Os02g0175600, Os02g0175600 protein, Oryza sativa

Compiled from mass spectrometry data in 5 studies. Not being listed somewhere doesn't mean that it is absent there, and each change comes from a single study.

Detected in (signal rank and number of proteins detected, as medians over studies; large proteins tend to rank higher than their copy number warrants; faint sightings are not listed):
  seed; rank 180 of 6000 (1 study)
  seedling; rank 530 of 4200 (1 study)
  leaf; rank 760 of 7500 (3 studies, 230 to 3500)
  shoot (Oryza sativa with Rhizoctonia solani); rank 1000 of 4300 (1 study)
  shoot; rank 1200 of 4300 (1 study)

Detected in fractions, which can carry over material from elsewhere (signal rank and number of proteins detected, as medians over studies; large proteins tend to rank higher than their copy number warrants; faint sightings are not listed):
  shoot, extracellular vesicles; rank 260 of 3900 (1 study)
  shoot, extracellular vesicles (Oryza sativa with Rhizoctonia solani); rank 320 of 3300 (1 study)

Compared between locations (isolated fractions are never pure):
  seed vs leaf [Oryza sativa]: 2.1× higher (n=3)